== Rattus norvegicus Oncostatin-M-specific receptor subunit beta (Osmr) ==

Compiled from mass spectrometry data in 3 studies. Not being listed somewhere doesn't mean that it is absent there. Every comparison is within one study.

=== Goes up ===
- 3 h after oleic acid vs before treatment, in lung tissue of rats: 1.6-fold (n=3)
- 6 h after oleic acid vs before treatment, in lung tissue of rats: 2-fold (n=3)
- Tbx18 transduction vs GFP transduction, in neonatal rat ventricular myocytes in culture: 2.6-fold (n=5)

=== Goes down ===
- angiotumoroid (tumor cells plus microvascular fragments) vs microvascular fragment spheroid, in angiotumoroids of primary rat breast tumor cells co-cultured with adipose-derived microvascular fragments in low-attachment culture vs spheroids of rat adipose-derived microvascular fragments grown in low-attachment culture: quantified only in MVF spheroid (n=4)